# Mus musculus Impdh2 (Inosine-5'-monophosphate dehydrogenase 2) [P24547] (entries 1 to 241 of 483)

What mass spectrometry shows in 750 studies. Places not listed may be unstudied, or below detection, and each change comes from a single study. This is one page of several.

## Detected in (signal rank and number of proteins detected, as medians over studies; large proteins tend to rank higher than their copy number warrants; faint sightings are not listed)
• morula — #64 of 2400 (4 studies, 39 to 200)
• blastocyst — #86 of 4200 (5 studies, 26 to 140)
• blood progenitor cells — #130 of 8300 (1 study)
• N9 microglia — #120 of 6300 (1 study)
• pluripotent stem cells — #160 of 7000 (1 study)
• somites — #180 of 7500 (1 study)
• spermatocytes — #170 of 7000 (1 study)
• Ba/F3 cells — #150 of 4900 (3 studies, 100 to 150)
• anterior presomitic mesoderm — #190 of 7500 (1 study)
• posterior presomitic mesoderm — #190 of 7400 (1 study)
• head — #170 of 5800 (1 study)
• gastruloids — #160 of 5000 (1 study)
• NSC-34 cells — #190 of 6300 (1 study)
• 8-cell embryo — #100 of 1900 (4 studies, 65 to 140)
• spermatogonia — #190 of 5900 (2 studies, 110 to 260)
• embryo — #180 of 5400 (2 studies, 120 to 250)
• CGR8 cells — #200 of 6000 (1 study)
• Th2 cells — #220 of 7200 (2 studies, 200 to 250)
• embryonic stem cells — #190 of 4900 (26 studies, middle half 150 to 250)
• retinal progenitor cells — #190 of 4700 (1 study)
• pancreatic cancer organoids — #210 of 5100 (1 study)
• T-cell blasts — #190 of 4100 (1 study)
• cytotoxic T cells — #240 of 6600 (5 studies, 240 to 250)
• neuroblastoma tumor — #270 of 8200 (2 studies, 230 to 310)
• muscle satellite cells — #170 of 2700 (1 study)
• MutuDC cells — #270 of 6400 (1 study)
• small cell lung cancer cells — #250 of 5700 (1 study)
• B16-F10 cells — #290 of 7400 (1 study)
• hematopoietic progenitor cells — #280 of 6600 (1 study)
• lung tumor-derived cells — #140 of 1800 (1 study)
• MPC3 cells — #170 of 2500 (1 study)
• lymph node T cells — #290 of 7000 (1 study)
• late 2-cell embryo — #260 of 5200 (2 studies, 150 to 360)
• 4-cell embryo — #150 of 1700 (4 studies, 110 to 350)
• CD8+ T cells — #290 of 6500 (15 studies, middle half 250 to 530)
• thymus — #320 of 7800 (3 studies, 160 to 630)
• activated B cells — #320 of 7800 (2 studies, 170 to 470)
• late 1-cell embryo — #270 of 5200 (2 studies, 160 to 390)
• CT26 cells — #170 of 2100 (1 study)
• J774A.1 cells — #290 of 5900 (1 study)
• CLU177 cells — #250 of 4100 (1 study)
• fibroblasts — #310 of 6400 (2 studies, 300 to 330)
• lung adenocarcinoma cells — #290 of 5500 (1 study)
• immortalized macrophages — #240 of 3400 (2 studies)
• immortalized bone marrow-derived macrophages — #270 of 4400 (5 studies, 180 to 360)
• BV-2 cells — #330 of 6000 (5 studies, 89 to 420)
• RAW264.7 cells (Mus musculus with Streptococcus suis) — #220 of 2800 (1 study)
• activated splenocytes — #300 of 5000 (1 study)
• leukemia stem cells — #340 of 6100 (2 studies, 270 to 400)
• LM3 cells — #330 of 5800 (1 study)
• activated T cells — #210 of 2300 (1 study)
• AML cells — #330 of 5600 (1 study)
• MEF cells — #340 of 5100 (1 study)
• preCFU-E bone marrow progenitors — #320 of 4400 (1 study)
• spinal cord neural stem cells — #360 of 5400 (1 study)
• IMG microglial cells — #430 of 7700 (2 studies, 390 to 470)
• hepatocellular carcinoma tumor — #160 of 1100 (1 study)
• RIL-175 cells — #220 of 1900 (1 study)
• Hoxb8 progenitor cells — #360 of 4800 (1 study)
• lung fibroblasts — #440 of 7100 (1 study)
• neural progenitor cells — #260 of 2400 (3 studies, 190 to 540)
• NCU10K cells — #320 of 3600 (1 study)
• kidney medullary cells — #340 of 4200 (1 study)
• NIH-3T3 cells — #350 of 4300 (9 studies, middle half 230 to 630)
• E0771 cells — #410 of 6000 (1 study)
• MII oocytes — #390 of 5200 (3 studies, 170 to 540)
• RAW264.7 cells — #340 of 3800 (6 studies, 250 to 1400)
• lineage-negative bone marrow cells — #350 of 4000 (1 study)
• tail tendon — #260 of 2300 (1 study)
• bone marrow pro/pre-B cells — #350 of 4200 (1 study)
• ML-1 cells — #460 of 7000 (1 study)
• tenocytes — #440 of 6200 (1 study)
• embryonic fibroblasts — #390 of 4800 (26 studies, middle half 260 to 700)
• Pfa1 cells — #350 of 4100 (1 study)
• metaphase II oocytes — #230 of 1600 (1 study)
• oocytes and preimplantation embryos — #290 of 2600 (1 study)
• mIMCD-3 cells — #400 of 5100 (2 studies, 340 to 460)
• germinal vesicle oocytes — #360 of 3800 (2 studies, 210 to 510)
• pancreatic epithelial cells — #440 of 5400 (1 study)
• MH22a cells — #480 of 6300 (1 study)
• induced regulatory T cells — #380 of 3800 (1 study)
• intestinal organoids — #420 of 4600 (3 studies, 340 to 680)
• mini-oocytes — #500 of 6000 (1 study)
• TtT/GF cells — #290 of 2000 (1 study)
• pre-B cells — #360 of 3000 (2 studies, 190 to 530)
• natural killer cells — #440 of 4600 (2 studies, 400 to 490)
• BMA3.1A7 cells — #500 of 5500 (1 study)
• nucleus pulposus — #440 of 4300 (1 study)
• LLC cells — #500 of 5500 (1 study)
• AML12 cells — #440 of 4100 (3 studies, 390 to 500)
• pericytes — #490 of 5000 (1 study)
• bone marrow inflammatory monocytes — #580 of 6700 (1 study)
• CD4+ T cells — #550 of 6100 (9 studies, middle half 320 to 620)
• neocortex — #510 of 5100 (1 study)
• MIN6 cells — #540 of 5600 (2 studies, 320 to 760)
• C2C12 myoblasts — #300 of 1700 (1 study)
• Hoxb8-FL cells — #370 of 2600 (1 study)
• C2C12 cells — #580 of 6100 (2 studies, 370 to 800)
• LSK hematopoietic stem and progenitor cells — #300 of 1500 (1 study)
• spleen T cells — #450 of 3300 (1 study)
• bEnd.3 cells — #580 of 5300 (2 studies, 470 to 690)
• embryo head — #680 of 7400 (1 study)
• fetal liver HSPCs — #490 of 3800 (1 study)
• 3T3-L1 adipocytes — #440 of 3000 (1 study)
• primary myoblasts — #580 of 5000 (2 studies, 510 to 640)
• neural stem cells — #490 of 3600 (4 studies, 300 to 890)
• spleen — #660 of 6300 (12 studies, middle half 460 to 850)
• lens — #470 of 3100 (2 studies, 420 to 520)
• GT1-7 cells — #520 of 3700 (1 study)
• cortical astrocytes — #700 of 6500 (1 study)
• bone marrow monocytes — #560 of 4100 (1 study)
• Th17 cells — #590 of 4600 (2 studies, 340 to 850)
• bone marrow — #590 of 4400 (4 studies, 310 to 760)
• lung tumor — #630 of 5000 (2 studies, 310 to 940)
• liver sinusoidal endothelial cells — #720 of 6500 (1 study)
• lens fiber cells — #430 of 2300 (1 study)
• 2-cell embryo — #390 of 1800 (2 studies, 240 to 540)
• cortical cultures (Mus musculus with Human alphaherpesvirus 1) — #580 of 4100 (1 study)
• B16 cells — #710 of 5600 (1 study)
• forearm bone — #760 of 6400 (1 study)
• Neuro-2a cells — #690 of 5200 (4 studies, 520 to 860)
• pancreatic cancer cells — #810 of 7100 (1 study)
• osteoclasts — #560 of 3400 (1 study)
• embryonic cerebral cortex — #760 of 6200 (2 studies, 580 to 930)
• γδT17 cells — #750 of 6100 (1 study)
• colon (Mus musculus with Citrobacter rodentium) — #670 of 4700 (1 study)
• cortical neurons (Mus musculus with West Nile virus) — #700 of 4800 (1 study)
• naive CD8+ T cells — #700 of 4700 (2 studies, 490 to 920)
• Hepa 1-6 cells — #800 of 6100 (2 studies, 710 to 900)
• preMegE bone marrow progenitors — #670 of 4200 (1 study)
• cardiac outflow tract — #820 of 6200 (1 study)
• neural retina — #840 of 6200 (2 studies, 810 to 880)
• ovary — #900 of 6900 (2 studies, 690 to 1100)
• oocytes — #480 of 2000 (8 studies, middle half 360 to 760)
• reticulocytes — #480 of 2000 (1 study)
• spinal cord stem cell cultures — #760 of 4900 (1 study)
• femur — #860 of 6200 (1 study)
• pelvis — #860 of 6100 (1 study)
• spleen B cells — #860 of 5900 (2 studies, 710 to 1000)
• activated CD4+ T cells — #770 of 4600 (2 studies, 710 to 840)
• colon crypt stem cells — #470 of 1600 (1 study)
• Pfa1 embryonic fibroblasts — #620 of 2800 (1 study)
• peritoneal macrophages — #980 of 6800 (1 study)
• B cells — #930 of 6000 (3 studies, 480 to 1100)
• calvaria — #810 of 4600 (1 study)
• T cells — #870 of 5100 (4 studies, 250 to 1100)
• large intestine — #1000 of 7300 (1 study)
• Y1 cells — #710 of 3400 (1 study)
• 1-cell embryo — #550 of 2000 (2 studies, 240 to 870)
• skin fibroblasts — #910 of 5400 (1 study)
• iKras PDAC cells — #890 of 5100 (1 study)
• naive CD4+ T cells — #740 of 3500 (4 studies, 610 to 910)
• jejunum — #930 of 5400 (3 studies, 620 to 1400)
• preosteoclasts — #950 of 5600 (1 study)
• Hoxb8-derived macrophages — #920 of 5100 (2 studies, 860 to 980)
• paw skin — #1100 of 6900 (2 studies, 900 to 1300)
• cancer-associated fibroblasts — #970 of 5500 (1 study)
• macrophages — #990 of 5500 (2 studies, 900 to 1100)
• bone marrow-derived macrophages — #800 of 3600 (13 studies, middle half 650 to 1000)
• round spermatids — #1100 of 6100 (2 studies, 580 to 1500)
• full-grown oocytes — #760 of 3200 (2 studies, 700 to 820)
• ileum — #840 of 3800 (2 studies, 400 to 1300)
• mammary tumor cells — #720 of 2800 (2 studies, 210 to 1200)
• cecal submucosal edema — #630 of 2100 (1 study)
• KPK cells — #840 of 3700 (1 study)
• cardiac endothelial cells — #650 of 2100 (1 study)
• cortical cultures — #730 of 2700 (2 studies, 700 to 750)
• cultured hippocampal neurons — #980 of 4400 (1 study)
• testis — #1100 of 5500 (8 studies, middle half 650 to 1200)
• pancreas — #1200 of 7000 (3 studies, 1000 to 1500)
• retina — #830 of 3100 (15 studies, middle half 670 to 1000)
• lymph node fibroblastic reticular cells — #810 of 2800 (1 study)
• colon absorptive progenitor cells — #640 of 1600 (1 study)
• cortical neurons — #1100 of 4900 (9 studies, middle half 1000 to 1400)
• back skin — #960 of 3600 (1 study)
• hepatoma cells — #1500 of 8600 (1 study)
• diaphragm — #1300 of 6100 (1 study)
• podocytes — #1200 of 5500 (2 studies, 1000 to 1400)
• splenic CD4+ T cells — #680 of 1700 (1 study)
• reprogrammed hepatocytes — #1000 of 3800 (1 study)
• pancreatic islets — #1300 of 5900 (5 studies, 1300 to 2100)
• forebrain — #1500 of 7600 (1 study)
• thalamus — #1600 of 8800 (1 study)
• marginal zone B cells — #1200 of 4900 (1 study)
• splenic marginal zone B cells — #1200 of 4900 (1 study)
• quadriceps muscle — #980 of 3100 (3 studies, 570 to 1900)
• hematopoietic stem cells — #700 of 1500 (3 studies, 400 to 730)
• hippocampal neurons — #1500 of 7300 (2 studies, 920 to 2200)
• muscle stem cells — #1400 of 5900 (2 studies, 770 to 2000)
• peritoneal exudate cells — #1300 of 4700 (1 study)
• hepatocytes — #1300 of 4900 (4 studies, 540 to 3200)
• gonadal adipose tissue — #1500 of 6400 (1 study)
• primary neurons — #1800 of 9200 (1 study)
• cultured microglia — #1600 of 7000 (1 study)
• forepaw — #1100 of 3500 (1 study)
• cone photoreceptors — #640 of 1100 (1 study)
• alveolar macrophages — #1200 of 4000 (1 study)
• bone marrow neutrophils — #1200 of 3700 (4 studies, 400 to 1600)
• glomeruli — #1900 of 9700 (1 study)
• rod photoreceptors — #630 of 1100 (1 study)
• bone marrow stromal cells — #550 of 800 (1 study)
• peritoneal mast cells — #1300 of 4700 (1 study)
• Paneth cells — #1300 of 4600 (1 study)
• monocytic MDSCs — #850 of 1900 (1 study)
• bone marrow-derived macrophages (Mus musculus with Mycobacterium avium) — #910 of 2100 (1 study)
• adipose tissue — #1600 of 6500 (1 study)
• ear dermis — #880 of 2000 (1 study)
• liver-recruited macrophages — #1400 of 4600 (1 study)
• colon — #1200 of 3700 (10 studies, middle half 1100 to 1500)
• splenic red pulp macrophages — #1600 of 6400 (1 study)
• liver endothelial cells — #1300 of 4100 (1 study)
• synovial fluid — #880 of 2000 (1 study)
• midbrain — #1400 of 5100 (1 study)
• nucleus accumbens — #1500 of 5400 (1 study)
• spinal cord macrophages — #1900 of 8400 (1 study)
• small intestine — #1600 of 6000 (2 studies, 770 to 2400)
• renal proximal tubule cells — #930 of 2000 (1 study)
• back skin dermis — #900 of 1900 (1 study)
• granulosa cells — #1200 of 3200 (1 study)
• right atrium — #1500 of 5500 (2 studies, 1400 to 1700)
• skin — #1100 of 2700 (3 studies, 980 to 1100)
• C2C12 myotubes — #1300 of 3700 (4 studies, 710 to 2300)
• lung — #1600 of 5700 (19 studies, middle half 1400 to 1900)
• heart left ventricle — #1400 of 4200 (5 studies, 1300 to 1700)
• muscle-tendon junction — #1200 of 3400 (1 study)
• left atrium — #1500 of 5300 (2 studies, 1400 to 1700)
• astrocytes — #1800 of 6800 (2 studies, 1000 to 2500)
• Paneth cells (Mus musculus with Salmonella enterica) — #1500 of 4600 (1 study)
• intestinal crypts — #1300 of 3800 (2 studies, 1100 to 1500)
• stomach — #1900 of 7700 (3 studies, 1300 to 2000)
• liver — #1500 of 5000 (80 studies, middle half 1300 to 1900)
• intestinal epithelial cells — #1900 of 7300 (1 study)
• distal colon — #1700 of 6000 (1 study)
• proximal colon — #1700 of 5900 (1 study)
• skeletal muscle — #1300 of 3700 (12 studies, middle half 1100 to 1700)
• gastrocnemius muscle — #1300 of 3400 (5 studies, 260 to 1700)
• cornea — #740 of 1100 (1 study)
• colon secretory progenitor cells — #750 of 1100 (1 study)
• cortical thymic epithelial cells — #1200 of 2900 (1 study)
• lung neutrophils — #1400 of 4000 (2 studies, 1300 to 1600)
• small intestine epithelium — #1500 of 4200 (2 studies, 1300 to 1700)